Arabidopsis thaliana leaf proteins co-purifying with inactive recombinant pro-legumain β (C211A) versus beads alone

Legumain β (AtLEGβ, also called vacuolar processing enzyme β) is an asparagine-specific cysteine protease. It is made as an inactive zymogen, the pro-form, whose C-terminal prodomain covers the active site until acidic conditions trigger self-activation. Leaf extracts from a legumain-free Arabidopsis mutant lacking all four legumain isoforms were incubated with His-tagged proAtLEGβ carrying the catalytic cysteine-to-alanine mutation C211A, or with no bait. Bound proteins were recovered on His-tag magnetic beads and compared by dimethyl isotope labelling.

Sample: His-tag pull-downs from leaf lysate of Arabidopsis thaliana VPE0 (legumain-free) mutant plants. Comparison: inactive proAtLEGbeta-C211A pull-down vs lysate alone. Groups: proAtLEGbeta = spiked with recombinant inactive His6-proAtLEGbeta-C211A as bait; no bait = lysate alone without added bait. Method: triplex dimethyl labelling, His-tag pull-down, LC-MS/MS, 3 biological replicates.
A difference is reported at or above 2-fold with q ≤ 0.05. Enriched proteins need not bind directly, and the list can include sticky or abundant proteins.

Of 172 proteins compared, 9 were enriched.

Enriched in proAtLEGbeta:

| symbol | protein | fold | same direction in |
| --- | --- | --- | --- |
| PTAC17 | At1g80480 | 7.6x | 3/3 |
| At1g15730 | At1g15730/F7H2_7 | 4.3x | 3/3 |
| UREG | Urease accessory protein G | 3.4x | 3/3 |
| rps2 | Small ribosomal subunit protein uS2c | 3.3x | 3/3 |
| At2g21390/At1g62020 | Coatomer subunit alpha-2 | 3.1x | 2/2 |
| UBA2A | UBP1-associated protein 2A | 2.9x | 3/3 |
| RH47 | DEAD-box ATP-dependent RNA helicase 47, mitochondrial | 2.6x | 2/2 |
| TGG2 | Myrosinase 2 | 2.1x | 3/3 |
| AGT1 | Serine--glyoxylate aminotransferase | 2x | 3/3 |

The enriched proteins form no single pathway. They include the plastid transcription-associated protein PTAC17, the chloroplast ribosomal protein uS2c, a coatomer subunit, myrosinase 2 and serine–glyoxylate aminotransferase, and most are enriched only two- to four-fold. The bait was added to a crude extract in vitro, so co-purification with the zymogen does not show that these proteins meet legumain in the cell.